## Protein VAC14 homolog (VAC14), Gallus gallus [Q5ZIW5]

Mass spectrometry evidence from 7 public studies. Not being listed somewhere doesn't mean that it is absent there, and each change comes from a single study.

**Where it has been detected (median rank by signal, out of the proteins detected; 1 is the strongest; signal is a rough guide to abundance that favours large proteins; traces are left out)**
  DF-1 cells; rank 310 of 2800 (1 study)
  DF-1 cells (Gallus gallus with Infectious bursal disease virus); rank 340 of 2900 (1 study)
  brain; rank 1700 of 6300 (1 study)
  DT40 cells; rank 1600 of 5100 (2 studies, 1300 to 2000)
  bursa of Fabricius (Gallus gallus with Reticuloendotheliosis virus); rank 2100 of 5600 (1 study)
  midbrain; rank 2200 of 5800 (1 study)
  chondrogenic micromass culture; rank 2600 of 5900 (1 study)

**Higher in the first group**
  day 15 vs day 1 of chondrogenic culture — chondrogenic micromass cultures from chicken embryonic limb bud chondroprogenitor cells — 1.6-fold (n=3)